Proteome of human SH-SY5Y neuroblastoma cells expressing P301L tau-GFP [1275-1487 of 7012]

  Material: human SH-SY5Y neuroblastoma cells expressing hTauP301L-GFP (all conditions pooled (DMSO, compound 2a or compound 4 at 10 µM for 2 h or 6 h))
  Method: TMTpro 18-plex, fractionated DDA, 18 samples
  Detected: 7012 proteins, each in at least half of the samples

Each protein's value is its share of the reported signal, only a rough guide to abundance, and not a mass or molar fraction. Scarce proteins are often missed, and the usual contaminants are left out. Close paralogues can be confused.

  SSR3, Translocon-associated protein subunit gamma	0.016%
  CLPX, ATP-dependent clpX-like chaperone, mitochondrial	0.016%
  MAD2L1, Mitotic spindle assembly checkpoint protein MAD2A	0.016%
  YWHAB, 14-3-3 protein beta/alpha	0.016%
  SRSF10, Serine/arginine-rich splicing factor 10	0.016%
  KIF11, Kinesin-like protein KIF11	0.016%
  TTC1, Tetratricopeptide repeat protein 1	0.016%
  DNAJC2, DnaJ homolog subfamily C member 2	0.016%
  PPME1, Protein phosphatase methylesterase 1	0.016%
  PGM3, Phosphoacetylglucosamine mutase	0.016%
  NCAPG, Condensin complex subunit 3	0.016%
  NT5DC2, 5'-nucleotidase domain-containing protein 2	0.016%
  DDX24, ATP-dependent RNA helicase DDX24	0.016%
  COPS3, COP9 signalosome complex subunit 3	0.016%
  EFL1, Elongation factor-like GTPase 1	0.016%
  PSMB1, Proteasome subunit beta type-1	0.016%
  PSMB4, Proteasome subunit beta type-4	0.016%
  POLD1, DNA polymerase delta catalytic subunit	0.016%
  TOR1AIP1, Torsin-1A-interacting protein 1	0.016%
  OXSR1, Serine/threonine-protein kinase OSR1	0.016%
  CORO1A, Coronin-1A	0.016%
  OGDH, 2-oxoglutarate dehydrogenase complex component E1	0.016%
  RNASEH2A, Ribonuclease H2 subunit A	0.016%
  COPG2, Coatomer subunit gamma-2	0.016%
  GNPDA1, Glucosamine-6-phosphate deaminase 1	0.016%
  PGM2, Phosphopentomutase	0.016%
  DNTTIP2, Deoxynucleotidyltransferase terminal-interacting protein 2	0.016%
  CDC42BPB, Serine/threonine-protein kinase MRCK beta	0.016%
  SCCPDH, Saccharopine dehydrogenase-like oxidoreductase	0.016%
  CHD1, Chromodomain-helicase-DNA-binding protein 1	0.015%
  GPD2, Glycerol-3-phosphate dehydrogenase, mitochondrial	0.015%
  TNPO3, Transportin-3	0.015%
  UBE2D3/UBE2D2, Ubiquitin-conjugating enzyme E2 D3	0.015%
  STRBP, Spermatid perinuclear RNA-binding protein	0.015%
  NOB1, RNA-binding protein NOB1	0.015%
  RBM8A, RNA-binding protein 8A	0.015%
  PBDC1, Protein PBDC1	0.015%
  SYAP1, Synapse-associated protein 1	0.015%
  EHD1, EH domain-containing protein 1	0.015%
  ECPAS, Proteasome adapter and scaffold protein ECM29	0.015%
  PNPT1, Polyribonucleotide nucleotidyltransferase 1, mitochondrial	0.015%
  SARM1, NAD(+) hydrolase SARM1	0.015%
  SACM1L, Phosphatidylinositol-3-phosphatase SAC1	0.015%
  LSS, Lanosterol synthase	0.015%
  GDAP1, Ganglioside-induced differentiation-associated protein 1	0.015%
  COPS6, COP9 signalosome complex subunit 6	0.015%
  ZNF646, Zinc finger protein 646	0.015%
  ARF1, ADP-ribosylation factor 1	0.015%
  AIP, AH receptor-interacting protein	0.015%
  CD2BP2, CD2 antigen cytoplasmic tail-binding protein 2	0.015%
  MRPS2, Small ribosomal subunit protein uS2m	0.015%
  UBE2V1, Ubiquitin-conjugating enzyme E2 variant 1	0.015%
  DHX8, ATP-dependent RNA helicase DHX8	0.015%
  GOLGB1, Golgin subfamily B member 1	0.015%
  ARPC5, Actin-related protein 2/3 complex subunit 5	0.015%
  ARL3, ADP-ribosylation factor-like protein 3	0.015%
  ARF4, ADP-ribosylation factor 4	0.015%
  RBM12B, RNA-binding protein 12B	0.015%
  RBM6, RNA-binding protein 6	0.015%
  ILKAP, Integrin-linked kinase-associated serine/threonine phosphatase 2C	0.015%
  YTHDF3, YTH domain-containing family protein 3	0.015%
  THYN1, Thymocyte nuclear protein 1	0.015%
  NOL10, Nucleolar protein 10	0.015%
  KIF3B, Kinesin-like protein KIF3B	0.015%
  IPO4, Importin-4	0.015%
  MRPS22, Small ribosomal subunit protein mS22	0.015%
  GRPEL1, GrpE protein homolog 1, mitochondrial	0.015%
  PMPCB, Mitochondrial-processing peptidase subunit beta	0.015%
  ZRANB2, Zinc finger Ran-binding domain-containing protein 2	0.015%
  KDM3B, Lysine-specific demethylase 3B	0.015%
  SF3A2, Splicing factor 3A subunit 2	0.015%
  CPSF7, Cleavage and polyadenylation specificity factor subunit 7	0.015%
  SMARCAD1, SWI/SNF-related matrix-associated actin-dependent regulator of chromatin subfamily A containing DEAD/H box 1	0.015%
  MPST, 3-mercaptopyruvate sulfurtransferase	0.015%
  PRPSAP1, Phosphoribosyl pyrophosphate synthase-associated protein 1	0.015%
  AIFM1, Apoptosis-inducing factor 1, mitochondrial	0.015%
  USP39, Ubiquitin carboxyl-terminal hydrolase 39	0.015%
  CLUH, Clustered mitochondria protein homolog	0.015%
  KIF20B, Kinesin-like protein KIF20B	0.015%
  TJP1, Tight junction protein 1	0.015%
  SKIC3, Superkiller complex protein 3	0.015%
  PRIM1, DNA primase small subunit	0.015%
  COX6C, Cytochrome c oxidase subunit 6C	0.015%
  TSNAX, Translin-associated protein X	0.015%
  TTLL12, Tubulin--tyrosine ligase-like protein 12	0.015%
  HMGA1, High mobility group protein HMG-I/HMG-Y	0.014%
  SCRIB, Protein scribble homolog	0.014%
  AMPD2, AMP deaminase 2	0.014%
  TIMM8B, Mitochondrial import inner membrane translocase subunit Tim8 B	0.014%
  GTF2F2, General transcription factor IIF subunit 2	0.014%
  AP3D1, AP-3 complex subunit delta-1	0.014%
  MICOS13, MICOS complex subunit MIC13	0.014%
  NDUFS7, NADH dehydrogenase [ubiquinone] iron-sulfur protein 7, mitochondrial	0.014%
  ADD2, Beta-adducin	0.014%
  VAPB, Vesicle-associated membrane protein-associated protein B/C	0.014%
  MRPL17, Large ribosomal subunit protein bL17m	0.014%
  RPS20, Small ribosomal subunit protein uS10	0.014%
  ANP32E, Acidic leucine-rich nuclear phosphoprotein 32 family member E	0.014%
  SLC25A10, Mitochondrial dicarboxylate carrier	0.014%
  TRIP12, E3 ubiquitin-protein ligase TRIP12	0.014%
  XRCC1, DNA repair protein XRCC1	0.014%
  GPS1, COP9 signalosome complex subunit 1	0.014%
  UBR5, E3 ubiquitin-protein ligase UBR5	0.014%
  CLPB, Mitochondrial disaggregase	0.014%
  GET3, ATPase GET3	0.014%
  DHRS7, Dehydrogenase/reductase SDR family member 7	0.014%
  RBM15, RNA-binding protein 15	0.014%
  ALDOC, Fructose-bisphosphate aldolase C	0.014%
  PPAN, Suppressor of SWI4 1 homolog	0.014%
  TSR1, Pre-rRNA-processing protein TSR1 homolog	0.014%
  PGLS, 6-phosphogluconolactonase	0.014%
  BASP1, Brain acid soluble protein 1	0.014%
  SUB1, Activated RNA polymerase II transcriptional coactivator p15	0.014%
  RFC5, Replication factor C subunit 5	0.014%
  GSTM3, Glutathione S-transferase Mu 3	0.014%
  IST1, IST1 homolog	0.014%
  LASP1, LIM and SH3 domain protein 1	0.014%
  UBE3A, Ubiquitin-protein ligase E3A	0.014%
  MAD1L1, Mitotic spindle assembly checkpoint protein MAD1	0.014%
  POLR1A, DNA-directed RNA polymerase I subunit RPA1	0.014%
  GTF3C4, General transcription factor 3C polypeptide 4	0.014%
  CTNNB1, Catenin beta-1	0.014%
  SYMPK, Symplekin	0.014%
  GFPT1, Glutamine--fructose-6-phosphate aminotransferase [isomerizing] 1	0.014%
  STK26, Serine/threonine-protein kinase 26	0.014%
  NXF1, Nuclear RNA export factor 1	0.014%
  BRIX1, Ribosome biogenesis protein BRX1 homolog	0.014%
  TPX2, Targeting protein for Xklp2	0.014%
  NMT1, Glycylpeptide N-tetradecanoyltransferase 1	0.014%
  APMAP, Adipocyte plasma membrane-associated protein	0.014%
  MRPL12, Large ribosomal subunit protein bL12m	0.014%
  AKR7A2, Aflatoxin B1 aldehyde reductase member 2	0.014%
  CHGA, Chromogranin-A	0.014%
  CASKIN2, Caskin-2	0.014%
  CRYZ, Quinone oxidoreductase	0.014%
  MAK16, Protein MAK16 homolog	0.014%
  TIA1, Cytotoxic granule associated RNA binding protein TIA1	0.014%
  EIF3K, Eukaryotic translation initiation factor 3 subunit K	0.014%
  TRIP13, Pachytene checkpoint protein 2 homolog	0.014%
  PTPA, Serine/threonine-protein phosphatase 2A activator	0.014%
  TBL3, Transducin beta-like protein 3	0.014%
  CDK11B, Cyclin-dependent kinase 11B	0.014%
  MFAP1, Microfibrillar-associated protein 1	0.014%
  ALCAM, CD166 antigen	0.014%
  MAPK1, Mitogen-activated protein kinase 1	0.014%
  NCBP1, Nuclear cap-binding protein subunit 1	0.014%
  NAA50, N-alpha-acetyltransferase 50	0.014%
  PTPN11, Tyrosine-protein phosphatase non-receptor type 11	0.014%
  CETN2, Centrin-2	0.014%
  NDUFB10, NADH dehydrogenase [ubiquinone] 1 beta subcomplex subunit 10	0.014%
  MTDH, Protein LYRIC	0.014%
  YTHDC1, YTH domain-containing protein 1	0.014%
  PALS2, Protein PALS2	0.014%
  WDR3, WD repeat-containing protein 3	0.013%
  CHERP, Calcium homeostasis endoplasmic reticulum protein	0.013%
  PUS7, Pseudouridylate synthase 7 homolog	0.013%
  MIA3, Transport and Golgi organization protein 1 homolog	0.013%
  ABCD3, ATP-binding cassette sub-family D member 3	0.013%
  DAP3, Small ribosomal subunit protein mS29	0.013%
  MTPN, Myotrophin	0.013%
  DDAH2, Putative hydrolase DDAH2	0.013%
  LSM7, U6 snRNA-associated Sm-like protein LSm7	0.013%
  IMPA1, Inositol monophosphatase 1	0.013%
  TUBGCP2, Gamma-tubulin complex component 2	0.013%
  DDX56, Probable ATP-dependent RNA helicase DDX56	0.013%
  TCF4, Transcription factor 4	0.013%
  PDE12, 2',5'-phosphodiesterase 12	0.013%
  PSMD5, 26S proteasome non-ATPase regulatory subunit 5	0.013%
  NPLOC4, Nuclear protein localization protein 4 homolog	0.013%
  LARP7, La-related protein 7	0.013%
  FLOT1, Flotillin-1	0.013%
  BCAS2, Pre-mRNA-splicing factor SPF27	0.013%
  ZC3H11A, Zinc finger CCCH domain-containing protein 11A	0.013%
  ACADVL, Very long-chain specific acyl-CoA dehydrogenase, mitochondrial	0.013%
  DCAF13, DDB1- and CUL4-associated factor 13	0.013%
  MCTS1, Malignant T-cell-amplified sequence 1	0.013%
  SEC63, Translocation protein SEC63 homolog	0.013%
  PPP3CA, Protein phosphatase 3 catalytic subunit alpha	0.013%
  CFL2, Cofilin-2	0.013%
  HAT1, Histone acetyltransferase type B catalytic subunit	0.013%
  TTN, Titin	0.013%
  EIF3M, Eukaryotic translation initiation factor 3 subunit M	0.013%
  NEK9, Serine/threonine-protein kinase Nek9	0.013%
  TPD52, Tumor protein D52	0.013%
  SH3BGRL, Adapter SH3BGRL	0.013%
  ZMYM2, Zinc finger MYM-type protein 2	0.013%
  SCAF8, SR-related and CTD-associated factor 8	0.013%
  TRMT6, tRNA (adenine(58)-N(1))-methyltransferase non-catalytic subunit TRM6	0.013%
  WDR11, WD repeat-containing protein 11	0.013%
  PSMA5, Proteasome subunit alpha type-5	0.013%
  OGA, Protein O-GlcNAcase	0.013%
  TARDBP, TAR DNA-binding protein 43	0.013%
  NIT2, Omega-amidase NIT2	0.013%
  CBX8, Chromobox protein homolog 8	0.013%
  TSFM, Elongation factor Ts, mitochondrial	0.013%
  WDR43, WD repeat-containing protein 43	0.013%
  PFDN6, Prefoldin subunit 6	0.013%
  RBM17, Splicing factor 45	0.013%
  GEMIN5, Gem-associated protein 5	0.013%
  KNTC1, Kinetochore-associated protein 1	0.013%
  RAB1A, Ras-related protein Rab-1A	0.013%
  DCXR, L-xylulose reductase	0.013%
  EBNA1BP2, Probable rRNA-processing protein EBP2	0.013%
  PWP2, Periodic tryptophan protein 2 homolog	0.013%
  CUL2, Cullin-2	0.013%
  PKN1, Serine/threonine-protein kinase N1	0.013%
  RAB3GAP1, Rab3 GTPase-activating protein catalytic subunit	0.013%
  CSTF3, Cleavage stimulation factor subunit 3	0.013%
  NSDHL, Sterol-4-alpha-carboxylate 3-dehydrogenase, decarboxylating	0.013%
  ATP5F1D, ATP synthase F(1) complex subunit delta, mitochondrial	0.013%
  SMAD4, Mothers against decapentaplegic homolog 4	0.013%
  CTPS2, CTP synthase 2	0.013%
  DPY30, Protein dpy-30 homolog	0.013%